## CHLRE_17g744947v5 (tRNA/rRNA methyltransferase SpoU type domain-containing protein) in Chlamydomonas reinhardtii

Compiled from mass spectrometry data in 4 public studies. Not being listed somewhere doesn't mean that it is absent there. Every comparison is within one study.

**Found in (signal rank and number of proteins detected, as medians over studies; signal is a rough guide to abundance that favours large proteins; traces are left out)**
- cultured cells — rank 5400 of 9200 (2 studies, 4100 to 6700)

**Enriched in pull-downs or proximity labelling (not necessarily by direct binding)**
- HA-tagged uL5 pull-down (chloramphenicol) vs untagged control pull-down [anti-HA pull-downs from Chlamydomonas reinhardtii cells]: quantified only in uL5 chloramphenicol (n=3)
- uL5c-HA pull-down vs untagged control, both at 25 °C [anti-HA pull-downs of plastid ribosomes (uL5c-HA) from Chlamydomonas reinhardtii CC-1690 cells vs anti-HA pull-downs from Chlamydomonas reinhardtii CC-1690 cells without HA-tagged protein]: quantified only in L5-HA 25C (n=3)